# Proteins near APEX2-SEC23A at ER exit sites in TECPR2-mutant human 293T cells (1 to 109 of 218)

SEC23A is the GTPase-activating subunit of the inner COPII coat, pairing with SEC24 cargo adaptors to form ER-derived transport carriers. APEX2 fused to SEC23A biotinylates its surroundings in living cells, and the captured proteins are compared with those labelled by APEX2 alone. The cells carry a CRISPR-made truncation in TECPR2, the gene mutated in hereditary sensory and autonomic neuropathy 9.

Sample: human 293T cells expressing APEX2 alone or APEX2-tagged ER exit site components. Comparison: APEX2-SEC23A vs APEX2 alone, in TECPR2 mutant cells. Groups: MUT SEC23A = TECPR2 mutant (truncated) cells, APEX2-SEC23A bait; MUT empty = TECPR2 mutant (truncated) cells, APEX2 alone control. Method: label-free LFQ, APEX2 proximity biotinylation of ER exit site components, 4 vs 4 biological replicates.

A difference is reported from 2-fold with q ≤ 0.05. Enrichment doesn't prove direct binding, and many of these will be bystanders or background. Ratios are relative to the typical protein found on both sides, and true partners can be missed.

Of 874 proteins compared, 218 were enriched.

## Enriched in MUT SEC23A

| Gene | Protein | Factor | Same direction in | q |
| --- | --- | --- | --- | --- |
| SEC23A | Protein transport protein Sec23A | 4500-fold | 4/4 | 1e-07 |
| SEC16A | Protein transport protein Sec16A | 250-fold | 4/4 | 2e-06 |
| SEC23B | Protein transport protein Sec23B | 180-fold | 4/4 | 8e-06 |
| SEC31A | Protein transport protein Sec31A | 180-fold | 4/4 | 4e-05 |
| SEC23IP | SEC23-interacting protein | 77-fold | 4/4 | 2e-08 |
| VCP | Transitional endoplasmic reticulum ATPase | 60-fold | 4/4 | 0.0005 |
| ATXN2L | Ataxin-2-like protein | 42-fold | 4/4 | 2e-06 |
| MAP1B | Microtubule-associated protein 1B | 38-fold | 4/4 | 6e-07 |
| USP9X | Ubiquitin carboxyl-terminal hydrolase 9X | 35-fold | 4/4 | 8e-06 |
| ACTN4 | Alpha-actinin-4 | 32-fold | 4/4 | 2e-05 |
| RANBP2 | E3 SUMO-protein ligase RanBP2 | 28-fold | 4/4 | 8e-05 |
| SPTAN1 | Spectrin alpha chain, non-erythrocytic 1 | 27-fold | 4/4 | 1e-06 |
| SEC24C | Protein transport protein Sec24C | 24-fold | 4/4 | 4e-05 |
| FLNB | Filamin-B | 21-fold | 4/4 | 0.0002 |
| SEC24B | Protein transport protein Sec24B | 21-fold | 4/4 | 6e-06 |
| PRRC2A | Protein PRRC2A | 20-fold | 4/4 | 7e-05 |
| UPF1 | Regulator of nonsense transcripts 1 | 19-fold | 4/4 | 0.0003 |
| EIF3C/EIF3CL | Eukaryotic translation initiation factor 3 subunit C | 18-fold | 4/4 | 0.0001 |
| ESYT1 | Extended synaptotagmin-1 | 17-fold | 4/4 | 5e-06 |
| AFDN | Afadin | 17-fold | 4/4 | 9e-07 |
| USO1 | General vesicular transport factor p115 | 17-fold | 4/4 | 0.0002 |
| CLTC | Clathrin heavy chain 1 | 16-fold | 4/4 | 8e-07 |
| NUDT21 | Cleavage and polyadenylation specificity factor subunit 5 | 16-fold | 4/4 | 4e-05 |
| EIF3A | Eukaryotic translation initiation factor 3 subunit A | 15-fold | 4/4 | 5e-05 |
| EPB41L2 | Band 4.1-like protein 2 | 14-fold | 4/4 | 1e-05 |
| SEC24A | Protein transport protein Sec24A | 14-fold | 4/4 | 0.02 |
| SPTBN1 | Spectrin beta chain, non-erythrocytic 1 | 14-fold | 4/4 | 0.0005 |
| ANXA11 | Annexin A11 | 14-fold | 4/4 | 0.0002 |
| PRRC2C | Protein PRRC2C | 13-fold | 4/4 | 2e-05 |
| ANXA7 | Annexin A7 | 13-fold | 4/4 | 4e-06 |
| EEF1D | Elongation factor 1-delta | 13-fold | 4/4 | 4e-05 |
| CTNND1 | Catenin delta-1 | 12-fold | 4/4 | 2e-05 |
| IRS2 | Insulin receptor substrate 2 | 12-fold | 4/4 | 1e-05 |
| IQGAP1 | Ras GTPase-activating-like protein IQGAP1 | 11-fold | 4/4 | 4e-05 |
| UBAP2L | Ubiquitin-associated protein 2-like | 11-fold | 4/4 | 2e-06 |
| IRS4 | Insulin receptor substrate 4 | 9.3-fold | 4/4 | 7e-05 |
| CANX | Calnexin | 9.2-fold | 4/4 | 0.007 |
| EIF4G1 | Eukaryotic translation initiation factor 4 gamma 1 | 9-fold | 4/4 | 8e-06 |
| GOLGA2 | Golgin subfamily A member 2 | 9-fold | 4/4 | 9e-05 |
| CAPRIN1 | Caprin-1 | 8.8-fold | 4/4 | 4e-05 |
| EIF4G3 | Eukaryotic translation initiation factor 4 gamma 3 | 8.7-fold | 4/4 | 0.0002 |
| CKAP5 | Cytoskeleton-associated protein 5 | 8.5-fold | 4/4 | 0.0003 |
| EIF3B | Eukaryotic translation initiation factor 3 subunit B | 8.5-fold | 4/4 | 3e-05 |
| DYNC1H1 | Cytoplasmic dynein 1 heavy chain 1 | 7.2-fold | 4/4 | 0.0001 |
| ITPR3 | Inositol 1,4,5-trisphosphate-gated calcium channel ITPR3 | 7.1-fold | 4/4 | 0.0001 |
| MIA3 | Transport and Golgi organization protein 1 homolog | 7-fold | 4/4 | 5e-05 |
| HUWE1 | E3 ubiquitin-protein ligase HUWE1 | 7-fold | 4/4 | 0.001 |
| EIF3I | Eukaryotic translation initiation factor 3 subunit I | 6.8-fold | 4/4 | 0.0001 |
| GOLGB1 | Golgin subfamily B member 1 | 6.8-fold | 4/4 | 0.001 |
| EDC4 | Enhancer of mRNA-decapping protein 4 | 6.6-fold | 4/4 | 9e-05 |
| FHL1 | Four and a half LIM domains protein 1 | 6.5-fold | 4/4 | 0.0005 |
| SMARCC2 | SWI/SNF complex subunit SMARCC2 | 6.1-fold | 4/4 | 8e-05 |
| AHNAK | Neuroblast differentiation-associated protein AHNAK | 6-fold | 4/4 | 0.0007 |
| YIPF5 | Protein YIPF5 | 6-fold | 4/4 | 5e-05 |
| EPB41L3 | Erythrocyte membrane protein band 4.1 like 3 | 5.9-fold | 4/4 | 0.0003 |
| MDN1 | Midasin | 5.7-fold | 4/4 | 0.0001 |
| PABPC4 | Polyadenylate-binding protein 4 | 5.6-fold | 4/4 | 5e-05 |
| LIMA1 | LIM domain and actin-binding protein 1 | 5.5-fold | 4/4 | 0.0003 |
| IARS1 | Isoleucine--tRNA ligase, cytoplasmic | 5.4-fold | 4/4 | 0.0009 |
| FAM120A | Constitutive coactivator of PPAR-gamma-like protein 1 | 5.3-fold | 4/4 | 0.0002 |
| RIF1 | Telomere-associated protein RIF1 | 5.3-fold | 4/4 | 0.0002 |
| ST13/ST13P5/ST13P4 | Hsc70-interacting protein | 5.3-fold | 4/4 | 0.005 |
| HNRNPUL1 | Heterogeneous nuclear ribonucleoprotein U-like protein 1 | 5.3-fold | 4/4 | 0.0003 |
| FUBP3 | Far upstream element-binding protein 3 | 5.1-fold | 4/4 | 3e-05 |
| TLN1 | Talin-1 | 5-fold | 4/4 | 0.0001 |
| LSM12 | Protein LSM12 | 5-fold | 4/4 | 0.0005 |
| THRAP3 | Thyroid hormone receptor-associated protein 3 | 4.8-fold | 4/4 | 0.0002 |

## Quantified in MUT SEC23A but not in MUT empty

| Gene | Protein | Replicates detected |
| --- | --- | --- |
| TFG | Protein TFG | 4/4 |
| AKAP12 | A-kinase anchor protein 12 | 4/4 |
| HGS | Hepatocyte growth factor-regulated tyrosine kinase substrate | 4/4 |
| EIF3L | Eukaryotic translation initiation factor 3 subunit L | 4/4 |
| TJP2 | Tight junction protein 2 | 4/4 |
| CEP170 | Centrosomal protein of 170 kDa | 4/4 |
| GOLGA3 | Golgin subfamily A member 3 | 4/4 |
| DSG2 | Desmoglein-2 | 4/4 |
| AKAP1 | A-kinase anchor protein 1, mitochondrial | 4/4 |
| LASP1 | LIM and SH3 domain protein 1 | 4/4 |
| EZR | Ezrin | 4/4 |
| RABEP1 | Rab GTPase-binding effector protein 1 | 4/4 |
| STAM | Signal transducing adapter molecule 1 | 4/4 |
| MAPRE1 | Microtubule-associated protein RP/EB family member 1 | 4/4 |
| PPP1R12A | Protein phosphatase 1 regulatory subunit 12A | 4/4 |
| SPAG9 | C-Jun-amino-terminal kinase-interacting protein 4 | 4/4 |
| USP10 | Ubiquitin carboxyl-terminal hydrolase 10 | 4/4 |
| CPSF6 | Cleavage and polyadenylation specificity factor subunit 6 | 4/4 |
| GIT1 | ARF GTPase-activating protein GIT1 | 4/4 |
| MIA2 | Melanoma inhibitory activity protein 2 | 4/4 |
| EPS15L1 | Epidermal growth factor receptor substrate 15-like 1 | 4/4 |
| ZNRD2 | Protein ZNRD2 | 4/4 |
| SYNGR2 | Synaptogyrin-2 | 4/4 |
| ZYX | Zyxin | 4/4 |
| CLTA | Clathrin light chain A | 4/4 |
| CRYBG1 | Beta/gamma crystallin domain-containing protein 1 | 4/4 |
| DIAPH1 | Protein diaphanous homolog 1 | 4/4 |
| POLR2A | DNA-directed RNA polymerase II subunit RPB1 | 4/4 |
| AKAP13 | A-kinase anchor protein 13 | 4/4 |
| GAPVD1 | GTPase-activating protein and VPS9 domain-containing protein 1 | 4/4 |
| LAS1L | Ribosomal biogenesis protein LAS1L | 4/4 |
| RAB7A | Ras-related protein Rab-7a | 4/4 |
| EEA1 | Early endosome antigen 1 | 4/4 |
| ANK3 | Ankyrin-3 | 4/4 |
| SHTN1 | Shootin-1 | 4/4 |
| GOLGA5 | Golgin subfamily A member 5 | 4/4 |
| PTPN23 | Tyrosine-protein phosphatase non-receptor type 23 | 4/4 |
| WNK1 | Serine/threonine-protein kinase WNK1 | 4/4 |
| SEC24D | Protein transport protein Sec24D | 4/4 |
| CCDC6 | Coiled-coil domain-containing protein 6 | 4/4 |
| CAMK2D | Calcium/calmodulin-dependent protein kinase type II subunit delta | 4/4 |
| KIF11 | Kinesin-like protein KIF11 | 4/4 |

SEC24A, SEC24B and SEC24C are all enriched, as expected for SEC23's cargo-adaptor partners, along with SEC16A, SEC31A and SEC23IP. The tether USO1 (p115) and the golgin GOLGA3 point to the ER–Golgi interface.